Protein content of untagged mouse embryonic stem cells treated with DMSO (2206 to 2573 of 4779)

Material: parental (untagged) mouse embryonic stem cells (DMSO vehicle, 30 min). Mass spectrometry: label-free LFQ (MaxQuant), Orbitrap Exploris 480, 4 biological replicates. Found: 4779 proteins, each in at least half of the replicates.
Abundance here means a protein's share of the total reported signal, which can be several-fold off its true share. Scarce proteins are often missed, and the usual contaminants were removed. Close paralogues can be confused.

Gene name	Description	Share (ppm)	Found in
Mtx2	Metaxin-2	59	4/4
Mcam	Cell surface glycoprotein MUC18	59	4/4
Mapkapk5	MAP kinase-activated protein kinase 5	59	4/4
P3h1	Prolyl 3-hydroxylase 1	59	4/4
Slc7a3	Cationic amino acid transporter 3	59	3/4
Cstf2	Cleavage stimulation factor subunit 2	59	4/4
Akr7a2	Aflatoxin B1 aldehyde reductase member 2	59	4/4
Acat1	Acetyl-CoA acetyltransferase, mitochondrial	59	4/4
Znf593	Zinc finger protein 593	59	4/4
Pbrm1	Protein polybromo-1	59	4/4
Bacc1	BPTF-associated chromatin complex component 1	59	4/4
Prrc2a	Protein PRRC2A	59	4/4
Rbm12	RNA-binding protein 12	59	4/4
Ist1	IST1 homolog	59	4/4
Ercc6l	DNA excision repair protein ERCC-6-like	59	4/4
Pccb	Propionyl-CoA carboxylase beta chain, mitochondrial	59	4/4
Atp6v0d1	V-type proton ATPase subunit d 1	59	4/4
Ckap2	Cytoskeleton-associated protein 2	59	4/4
Smc6	Structural maintenance of chromosomes protein 6	59	4/4
Tmem165	Putative divalent cation/proton antiporter TMEM165	59	4/4
Washc2	WASH complex subunit 2	59	4/4
Nudt9	ADP-ribose pyrophosphatase, mitochondrial	58	4/4
Ube2s	Ubiquitin-conjugating enzyme E2 S	58	4/4
Icam1	Intercellular adhesion molecule 1	58	4/4
Thoc2	THO complex subunit 2	58	4/4
Chmp3	Charged multivesicular body protein 3	58	3/4
Abi1	Abl interactor 1	58	4/4
Pop4	Ribonuclease P protein subunit p29	58	4/4
Rbsn	Rabenosyn-5	58	4/4
Strbp	Spermatid perinuclear RNA-binding protein	58	4/4
Abr	Active breakpoint cluster region-related protein	58	4/4
Ptrh2	Peptidyl-tRNA hydrolase 2, mitochondrial	58	4/4
Pnpt1	Polyribonucleotide nucleotidyltransferase 1, mitochondrial	58	4/4
Aarsd1	Alanyl-tRNA editing protein Aarsd1	58	4/4
Rexo2	Oligoribonuclease, mitochondrial	58	4/4
Naa40	N-alpha-acetyltransferase 40	58	4/4
Rexo4	RNA exonuclease 4	58	4/4
Znf12	Zinc finger protein 12	58	4/4
Nsdhl	Sterol-4-alpha-carboxylate 3-dehydrogenase, decarboxylating	58	4/4
Pop7	Ribonuclease P protein subunit p20	58	4/4
Pttg1ip	Pituitary tumor-transforming gene 1 protein-interacting protein	58	4/4
Ndc1	Nucleoporin NDC1	58	4/4
Polr3e	DNA-directed RNA polymerase III subunit RPC5	58	4/4
Cpsf1	Cleavage and polyadenylation specificity factor subunit 1	57	4/4
Sdf2	Stromal cell-derived factor 2	57	4/4
Wdr89	WD repeat-containing protein 89	57	4/4
Smc5	Structural maintenance of chromosomes protein 5	57	4/4
Ublcp1	Ubiquitin-like domain-containing CTD phosphatase 1	57	4/4
Itpk1	Inositol-tetrakisphosphate 1-kinase	57	4/4
Decr2	Peroxisomal 2,4-dienoyl-CoA reductase [(3E)-enoyl-CoA-producing]	57	4/4
Ndufa12	NADH dehydrogenase [ubiquinone] 1 alpha subcomplex subunit 12	57	4/4
Ube2c	Ubiquitin-conjugating enzyme E2 C	57	4/4
Xrcc1	DNA repair protein XRCC1	57	4/4
Cdca3	Cell division cycle-associated protein 3	57	4/4
Arf6	ADP-ribosylation factor 6	57	3/4
Hspg2	Basement membrane-specific heparan sulfate proteoglycan core protein	57	4/4
Ppp2r5c	Serine/threonine-protein phosphatase 2A 56 kDa regulatory subunit gamma isoform	57	4/4
Mpi	Mannose-6-phosphate isomerase	57	4/4
Rbm7	RNA-binding protein 7	57	4/4
Pipox	Peroxisomal sarcosine oxidase	57	4/4
Rbbp6	E3 ubiquitin-protein ligase RBBP6	57	4/4
Tmem33	Transmembrane protein 33	57	4/4
Mrps34	Small ribosomal subunit protein mS34	56	4/4
Mrps18b	Small ribosomal subunit protein mS40	56	4/4
Dhx30	ATP-dependent RNA helicase DHX30	56	4/4
Suclg2	Succinate--CoA ligase [GDP-forming] subunit beta, mitochondrial	56	4/4
Diablo	Diablo IAP-binding mitochondrial protein	56	4/4
Snf8	Vacuolar-sorting protein SNF8	56	3/4
Cd2bp2	CD2 antigen cytoplasmic tail-binding protein 2	56	4/4
Esyt1	Extended synaptotagmin-1	56	4/4
Dnajc10	DnaJ homolog subfamily C member 10	56	4/4
Parg	Poly(ADP-ribose) glycohydrolase	56	4/4
Thoc6	THO complex subunit 6 homolog	56	4/4
Rpap3	RNA polymerase II-associated protein 3	56	4/4
Sdad1	Protein SDA1 homolog	56	4/4
Fiz1	Flt3-interacting zinc finger protein 1	56	4/4
Timeless	Protein timeless homolog	56	4/4
Gaa	Lysosomal alpha-glucosidase	56	4/4
Rbm34	RNA-binding protein 34	56	4/4
Szrd1	SUZ RNA-binding domain-containing	56	4/4
Nanog	Homeobox protein NANOG	56	4/4
Ctsl	Procathepsin L	56	4/4
Spc24	Kinetochore protein Spc24	56	4/4
Nr0b1	Nuclear receptor subfamily 0 group B member 1	56	4/4
Imp4	U3 small nucleolar ribonucleoprotein protein IMP4	56	4/4
Nmral1	NmrA-like family domain-containing protein 1	56	4/4
Shc1	SHC-transforming protein 1	55	4/4
Pou2f1	POU domain, class 2, transcription factor 1	55	4/4
Arpc5l	Actin-related protein 2/3 complex subunit 5-like protein	55	4/4
Scfd1	Sec1 family domain-containing protein 1	55	4/4
Use1	Vesicle transport protein USE1	55	4/4
Ddx49	Probable ATP-dependent RNA helicase DDX49	55	4/4
Stxbp2	Syntaxin-binding protein 2	55	4/4
Hmgn5	High mobility group nucleosome-binding domain-containing protein 5	55	4/4
Psrc1	Proline/serine-rich coiled-coil protein 1	55	4/4
Rnf181	E3 ubiquitin-protein ligase RNF181	55	4/4
Vps53	Vacuolar protein sorting-associated protein 53 homolog	55	4/4
Mvd	Diphosphomevalonate decarboxylase	55	4/4
Dnajc21	DnaJ homolog subfamily C member 21	55	4/4
Tubg1/Tubg2	Tubulin gamma-1 chain	55	4/4
Nup210	Nuclear pore membrane glycoprotein 210	55	4/4
Maged1	Melanoma-associated antigen D1	55	4/4
Lsm14a	Protein LSM14 homolog A	55	4/4
Bccip	BRCA2 and CDKN1A-interacting protein	55	4/4
Rtf1	RNA polymerase-associated protein RTF1 homolog	55	4/4
Pisd	Phosphatidylserine decarboxylase proenzyme, mitochondrial	55	4/4
Tmod3	Tropomodulin-3	55	4/4
Kif2a	Kinesin-like protein KIF2A	55	4/4
Cwf19l1	CWF19-like protein 1	55	4/4
Wasl	Actin nucleation-promoting factor WASL	55	4/4
Zc3hav1	Zinc finger CCCH-type antiviral protein 1	55	4/4
Prkrip1	PRKR-interacting protein 1	55	4/4
Gsk3b	Glycogen synthase kinase-3 beta	54	4/4
Q3TQI7	Splicing factor C9orf78 homolog	54	4/4
Thoc1	THO complex subunit 1	54	4/4
Pmm2	Phosphomannomutase 2	54	4/4
Hmox2	Heme oxygenase 2	54	4/4
Ghitm	Growth hormone-inducible transmembrane protein	54	4/4
Fntb	Protein farnesyltransferase subunit beta	54	4/4
Stx8	Syntaxin-8	54	4/4
Chmp1b1	Charged multivesicular body protein 1B1	54	3/4
Acad9	Complex I assembly factor ACAD9, mitochondrial	54	4/4
Erc1	ELKS/Rab6-interacting/CAST family member 1	54	4/4
Naprt	Nicotinate phosphoribosyltransferase	54	4/4
Prkar1a	cAMP-dependent protein kinase type I-alpha regulatory subunit	54	4/4
Agrn	Agrin	54	4/4
Ccnt2	Cyclin-T2	54	4/4
Fsaf1	40S small subunit processome assembly factor 1	54	4/4
Gjb3	Gap junction beta-3 protein	54	4/4
Eif1a	Eukaryotic translation initiation factor 1A	54	2/4
Pycr3	Pyrroline-5-carboxylate reductase 3	54	4/4
Phip	PH-interacting protein	54	4/4
Cnpy3	Protein canopy homolog 3	54	4/4
Chaf1b	Chromatin assembly factor 1 subunit B	54	4/4
Slc39a4	Zinc transporter ZIP4	54	4/4
Faf2	FAS-associated factor 2	54	4/4
Fabp5	Fatty acid-binding protein 5	53	4/4
Rala	Ras-related protein Ral-A	53	4/4
Pold2	DNA polymerase delta subunit 2	53	4/4
Thyn1	Thymocyte nuclear protein 1	53	4/4
Lamp2	Lysosome-associated membrane glycoprotein 2	53	4/4
Parn	Poly(A)-specific ribonuclease PARN	53	4/4
Ndufb11	NADH dehydrogenase [ubiquinone] 1 beta subcomplex subunit 11, mitochondrial	53	4/4
Yes1	Tyrosine-protein kinase Yes	53	4/4
Mpp7	MAGUK p55 subfamily member 7	53	4/4
Zc3h4	Zinc finger CCCH domain-containing protein 4	53	4/4
Xpo7	Exportin-7	53	4/4
Atad1	Outer mitochondrial transmembrane helix translocase	53	4/4
Zbtb44	Zinc finger and BTB domain-containing protein 44	53	4/4
Srgap2	SLIT-ROBO Rho GTPase-activating protein 2	53	4/4
Apip	Methylthioribulose-1-phosphate dehydratase	53	4/4
Zc3hc1	Zinc finger C3HC-type protein 1	53	4/4
Cpsf2	Cleavage and polyadenylation specificity factor subunit 2	53	4/4
Atp2b1	Plasma membrane calcium-transporting ATPase 1	53	4/4
Snapc4	snRNA-activating protein complex subunit 4	53	2/4
Itpkc	Inositol-trisphosphate 3-kinase C	53	4/4
Far1	Fatty acyl-CoA reductase 1	53	4/4
Otud6b	Deubiquitinase OTUD6B	53	4/4
Lsm12	Protein LSM12	53	4/4
Polr2l	DNA-directed RNA polymerases I, II, and III subunit RPABC5	53	2/4
Chmp4c	Charged multivesicular body protein 4c	52	4/4
Dock6	Dedicator of cytokinesis protein 6	52	4/4
Mrps22	Small ribosomal subunit protein mS22	52	4/4
Orc2	Origin recognition complex subunit 2	52	4/4
Raf1	RAF proto-oncogene serine/threonine-protein kinase	52	4/4
Tmem43	Transmembrane protein 43	52	4/4
Pus1	Pseudouridylate synthase 1 homolog	52	4/4
Hint2	Adenosine 5'-monophosphoramidase HINT2	52	4/4
Tjp1	Tight junction protein 1	52	4/4
IntS13	Integrator complex subunit 13	52	4/4
Mrps24	Small ribosomal subunit protein uS3m	52	4/4
Nid1	Nidogen-1	52	4/4
Sdf2l1	Stromal cell-derived factor 2-like protein 1	52	4/4
Gab1	GRB2-associated-binding protein 1	52	4/4
Rps19bp1	Active regulator of SIRT1	52	4/4
Mga	MAX gene-associated protein	52	4/4
Hectd1	E3 ubiquitin-protein ligase HECTD1	52	4/4
Pcid2	PCI domain-containing protein 2	52	4/4
Thoc5	THO complex subunit 5 homolog	52	4/4
Tsen34	tRNA-splicing endonuclease subunit Sen34	52	3/4
Prps2	Ribose-phosphate pyrophosphokinase 2	52	4/4
Rbm12b2/Rbm12b1	RNA-binding protein 12B-B	51	4/4
Hpf1	Histone PARylation factor 1	51	4/4
Golga4	Golgin subfamily A member 4	51	4/4
Srprb	Signal recognition particle receptor subunit beta	51	4/4
Gnl3l	Guanine nucleotide-binding protein-like 3-like protein	51	4/4
Rheb	GTP-binding protein Rheb	51	4/4
Adissp	Adipose-secreted signaling protein	51	4/4
Exosc5	Exosome complex component RRP46	51	4/4
Tfe3	Transcription factor E3	51	4/4
Slx9	Ribosome biogenesis protein SLX9 homolog	51	4/4
Nhsl3	NHS-like protein 3	51	4/4
Cdk5	Cyclin-dependent kinase 5	51	4/4
Agk	Acylglycerol kinase, mitochondrial	51	4/4
Ascc1	Activating signal cointegrator 1 complex subunit 1	51	4/4
Dpm3	Dolichol-phosphate mannosyltransferase subunit 3	51	3/4
Rsrc2	Arginine/serine-rich coiled-coil protein 2	51	4/4
Ltv1	Protein LTV1 homolog	51	4/4
Abcb7	Iron-sulfur clusters transporter ABCB7, mitochondrial	51	4/4
Map2k3	Dual specificity mitogen-activated protein kinase kinase 3	51	4/4
Kri1	Protein KRI1 homolog	51	4/4
Txlng	Gamma-taxilin	51	4/4
Cog5	Conserved oligomeric Golgi complex subunit 5	51	4/4
Usp4	Ubiquitin carboxyl-terminal hydrolase 4	51	4/4
Cmas	N-acylneuraminate cytidylyltransferase	51	4/4
Nanp	N-acylneuraminate-9-phosphatase	50	4/4
Rpp25	Ribonuclease P protein subunit p25	50	4/4
Ylpm1	YLP motif-containing protein 1	50	4/4
Gna11	Guanine nucleotide-binding protein subunit alpha-11	50	4/4
Serpinb1a	Leukocyte elastase inhibitor A	50	4/4
Ube2o	(E3-independent) E2 ubiquitin-conjugating enzyme UBE2O	50	4/4
Pgrmc2	Membrane-associated progesterone receptor component 2	50	4/4
Drap1	Dr1-associated corepressor	50	4/4
Plscr1	Phospholipid scramblase 1	50	4/4
Elac2	Zinc phosphodiesterase ELAC protein 2	50	4/4
Tm9sf4	Transmembrane 9 superfamily member 4	50	4/4
Tor1aip2	Torsin-1A-interacting protein 2	50	4/4
Trmt6	tRNA (adenine(58)-N(1))-methyltransferase non-catalytic subunit TRM6	50	4/4
Csnk1d	Casein kinase I isoform delta	50	4/4
Chchd5	Coiled-coil-helix-coiled-coil-helix domain-containing protein 5	50	4/4
Cnot8	CCR4-NOT transcription complex subunit 8	50	3/4
Arpc1a	Actin-related protein 2/3 complex subunit 1A	50	4/4
Akr1b8	Aldose reductase-related protein 2	50	2/4
Necap1	Adaptin ear-binding coat-associated protein 1	50	4/4
Knop1	Lysine-rich nucleolar protein 1	50	4/4
Glul	Glutamine synthetase	50	4/4
Myadm	Myeloid-associated differentiation marker	50	3/4
Flii	Protein flightless-1 homolog	50	4/4
Epha2	Ephrin type-A receptor 2	50	4/4
Pir	Pirin	50	4/4
Aldoc	Fructose-bisphosphate aldolase C	50	4/4
Jarid2	Protein Jumonji	50	4/4
Znf431	Zinc finger protein 431	50	4/4
Mepce	7SK snRNA methylphosphate capping enzyme	49	4/4
Mrps35	Small ribosomal subunit protein mS35	49	4/4
Dhx8	ATP-dependent RNA helicase DHX8	49	4/4
Lgmn	Legumain	49	4/4
Clasp2	CLIP-associating protein 2	49	4/4
Aldh3a2	Aldehyde dehydrogenase family 3 member A2	49	4/4
Aldh1l1	Cytosolic 10-formyltetrahydrofolate dehydrogenase	49	4/4
Pola2	DNA polymerase alpha subunit B	49	4/4
Atxn2	Ataxin-2	49	4/4
Ppil4	Peptidyl-prolyl cis-trans isomerase-like 4	49	4/4
Rcn2	Reticulocalbin-2	49	4/4
Jagn1	Protein jagunal homolog 1	49	3/4
Orc1	Origin recognition complex subunit 1	49	4/4
Tdrp	Testis development-related protein	49	4/4
Nipsnap2	Protein NipSnap homolog 2	49	4/4
Nup58	Nucleoporin p58/p45	49	4/4
Pkn1	Serine/threonine-protein kinase N1	49	4/4
Gfpt1	Glutamine--fructose-6-phosphate aminotransferase [isomerizing] 1	49	4/4
Mak16	Protein MAK16 homolog	49	4/4
Mff	Mitochondrial fission factor	49	4/4
Niban1	Protein Niban 1	49	4/4
Hira	Protein HIRA	49	4/4
Fam76b	Protein FAM76B	49	4/4
Alad	Delta-aminolevulinic acid dehydratase	49	4/4
Susd2	Sushi domain-containing protein 2	49	4/4
Rfx1	MHC class II regulatory factor RFX1	49	4/4
Ppp4r4	Serine/threonine-protein phosphatase 4 regulatory subunit 4	49	2/4
Nsd3	Histone-lysine N-methyltransferase NSD3	49	3/4
Cdc23	Cell division cycle protein 23 homolog	49	4/4
Utp11	Probable U3 small nucleolar RNA-associated protein 11	49	4/4
Rbm33	RNA-binding protein 33	49	4/4
Exosc2	Exosome complex component RRP4	48	4/4
Pgm1	Phosphoglucomutase-1	48	4/4
Mtss1	Protein MTSS 1	48	4/4
Sbno1	Protein strawberry notch homolog 1	48	4/4
Dbr1	Lariat debranching enzyme	48	4/4
Samhd1	Deoxynucleoside triphosphate triphosphohydrolase SAMHD1	48	4/4
Coa3	Cytochrome c oxidase assembly factor 3 homolog, mitochondrial	48	4/4
Eif2ak4	eIF-2-alpha kinase GCN2	48	3/4
Gnl1	Guanine nucleotide-binding protein-like 1	48	4/4
Med8	Mediator of RNA polymerase II transcription subunit 8	48	4/4
Zc3h11a	Zinc finger CCCH domain-containing protein 11A	48	4/4
Lhpp	Phospholysine phosphohistidine inorganic pyrophosphate phosphatase	48	4/4
Ilk	Scaffold protein ILK	48	4/4
Rida	2-iminobutanoate/2-iminopropanoate deaminase	48	4/4
Hdac4	Histone deacetylase 4	48	4/4
Abt1	Activator of basal transcription 1	48	4/4
Dido1	Death-inducer obliterator 1	48	4/4
Polr1d	DNA-directed RNA polymerases I and III subunit RPAC2	48	4/4
Plk1	Serine/threonine-protein kinase PLK1	48	4/4
Tbcd	Tubulin-specific chaperone D	48	4/4
Gatd3	Glutamine amidotransferase-like class 1 domain-containing protein 3, mitochondrial	48	4/4
Acsl4	Long-chain-fatty-acid--CoA ligase 4	48	4/4
Mark2	Serine/threonine-protein kinase MARK2	48	4/4
Prkaca	cAMP-dependent protein kinase catalytic subunit alpha	48	4/4
Tsg101	Tumor susceptibility gene 101 protein	48	4/4
Srfbp1	Serum response factor-binding protein 1	48	4/4
Erg28	Ergosterol biosynthetic protein 28 homolog	48	3/4
Myo1e	Unconventional myosin-Ie	47	4/4
Wasf2	Actin-binding protein WASF2	47	4/4
Relch	RAB11-binding protein RELCH	47	3/4
Ndufa7	NADH dehydrogenase [ubiquinone] 1 alpha subcomplex subunit 7	47	4/4
Wtap	Pre-mRNA-splicing regulator WTAP	47	4/4
Srsf4	Serine/arginine-rich splicing factor 4	47	4/4
Polr2g	DNA-directed RNA polymerase II subunit RPB7	47	4/4
Ugp2	UTP--glucose-1-phosphate uridylyltransferase	47	4/4
Ttf2	Transcription termination factor 2	47	4/4
Isg20l2	Interferon-stimulated 20 kDa exonuclease-like 2	47	4/4
Ckmt1	Creatine kinase U-type, mitochondrial	47	4/4
Zw10	Centromere/kinetochore protein zw10 homolog	47	4/4
Gins2	DNA replication complex GINS protein PSF2	47	4/4
Fpgs	Folylpolyglutamate synthase, mitochondrial	47	4/4
Dimt1	Dimethyladenosine transferase	47	4/4
Pdxdc1	Pyridoxal-dependent decarboxylase domain-containing protein 1	47	4/4
Srpk2	SRSF protein kinase 2	47	4/4
Ndufb4	NADH dehydrogenase [ubiquinone] 1 beta subcomplex subunit 4	47	4/4
Esco2	N-acetyltransferase ESCO2	47	4/4
Zbtb8os	Protein archease	47	4/4
Galnt2	Polypeptide N-acetylgalactosaminyltransferase 2	47	4/4
Pik3r4	Phosphoinositide 3-kinase regulatory subunit 4	47	4/4
Pycard	Apoptosis-associated speck-like protein containing a CARD	47	4/4
Crot	Peroxisomal carnitine O-octanoyltransferase	47	4/4
Pogz	Pogo transposable element with ZNF domain	47	4/4
Oxa1l	Mitochondrial inner membrane protein OXA1L	47	3/4
Prdx5	Peroxiredoxin-5, mitochondrial	47	4/4
Chd1	Chromodomain-helicase-DNA-binding protein 1	47	4/4
Tacc3	Transforming acidic coiled-coil-containing protein 3	46	4/4
Znf330	Zinc finger protein 330	46	4/4
Nln	Neurolysin, mitochondrial	46	4/4
Golga2	Golgin subfamily A member 2	46	4/4
Atp5pf	ATP synthase peripheral stalk subunit F6, mitochondrial	46	4/4
Psmc3ip	Homologous-pairing protein 2 homolog	46	4/4
Nid2	Nidogen-2	46	4/4
Dennd2b	DENN domain-containing protein 2B	46	3/4
Crtap	Cartilage-associated protein	46	4/4
Adprs	ADP-ribosylhydrolase ARH3	46	4/4
Iws1	Protein IWS1 homolog	46	4/4
Clpx	ATP-dependent clpX-like chaperone, mitochondrial	46	4/4
Hmox1	Heme oxygenase 1	46	4/4
Brd3	Bromodomain-containing protein 3	46	4/4
Txnip	Thioredoxin-interacting protein	46	4/4
Tut1	Speckle targeted PIP5K1A-regulated poly(A) polymerase	46	4/4
Gpr107	Protein GPR107	46	4/4
Mrpl22	Large ribosomal subunit protein uL22m	46	4/4
Washc4	WASH complex subunit 4	46	4/4
Naa16	N-alpha-acetyltransferase 16, NatA auxiliary subunit	46	4/4
Acsl1	Long-chain-fatty-acid--CoA ligase 1	46	4/4
Ptpn2	Tyrosine-protein phosphatase non-receptor type 2	46	4/4
Sin3b	Paired amphipathic helix protein Sin3b	46	4/4
Trim33	E3 ubiquitin-protein ligase TRIM33	46	4/4
Apeh	Acylamino-acid-releasing enzyme	46	4/4
Fkbp8	Peptidyl-prolyl cis-trans isomerase FKBP8	46	4/4
Mnat1	CDK-activating kinase assembly factor MAT1	46	4/4
Lefty2	Left-right determination factor 2	46	4/4
Pgls	6-phosphogluconolactonase	46	4/4
Polrmt	DNA-directed RNA polymerase, mitochondrial	46	3/4
Gnpnat1	Glucosamine 6-phosphate N-acetyltransferase	46	4/4
Rprd1b	Regulation of nuclear pre-mRNA domain-containing protein 1B	45	4/4
Larp4b	La-related protein 4B	45	4/4
Mrps23	Small ribosomal subunit protein mS23	45	4/4
Stam2	Signal transducing adapter molecule 2	45	4/4
Smyd3	Histone-lysine N-methyltransferase SMYD3	45	4/4
Snx27	Sorting nexin-27	45	4/4
Rab21	Ras-related protein Rab-21	45	4/4
Myo10	Unconventional myosin-X	45	4/4
Pals2	Protein PALS2	45	4/4
Sars2	Serine--tRNA ligase, mitochondrial	45	4/4
Aldh6a1	Methylmalonate-semialdehyde/malonate-semialdehyde dehydrogenase [acylating], mitochondrial	45	4/4
Tp53bp1	TP53-binding protein 1	45	4/4
Setx	Probable helicase senataxin	45	4/4
Polr3c	DNA-directed RNA polymerase III subunit RPC3	45	3/4
Lims1	LIM and senescent cell antigen-like-containing domain protein 1	45	4/4
Ndufs8	NADH dehydrogenase [ubiquinone] iron-sulfur protein 8, mitochondrial	45	4/4
Tbc1d10b	TBC1 domain family member 10B	45	4/4
Fam3c	Protein FAM3C	45	4/4